## 3,4,5-Tricaffeoylquinic acid

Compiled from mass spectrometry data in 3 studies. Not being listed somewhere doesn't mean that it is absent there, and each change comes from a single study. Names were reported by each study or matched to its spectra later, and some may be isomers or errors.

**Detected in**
- plant tissue (Coffea arabica) [1 study]
- leaf (Ipomoea batatas) [1 study]
- plant tissue (Morus alba) [1 study]
- several tissues (Nyssa sinensis) [1 study]
- fruit core (Solanum lycopersicum) [1 study]
- several tissues (Solidago canadensis) [1 study]